**cka1 Casein kinase II subunit alpha, Schizosaccharomyces pombe [P40231]**

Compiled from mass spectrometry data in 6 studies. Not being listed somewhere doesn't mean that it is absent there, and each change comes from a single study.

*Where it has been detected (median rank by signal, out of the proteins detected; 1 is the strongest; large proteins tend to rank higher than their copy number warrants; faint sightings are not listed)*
• cultured cells | no. 660 of 1800 (4 studies, 580 to 730)

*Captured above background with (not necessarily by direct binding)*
• GFP-CENP-A (Cnp1) pull-down vs untagged control, in anti-GFP pull-downs of MNase-solubilized chromatin from fission yeast cells: 2.5-fold (n=4)
• Hap2-GFP pull-down vs untagged control, in anti-GFP pull-downs from fission yeast cells: 2.6-fold (n=3)
• Bin3-Protein A pull-down vs untagged control pull-down, in Protein A pull-downs from Schizosaccharomyces pombe cells: quantified only in Bin3 bait (n=2)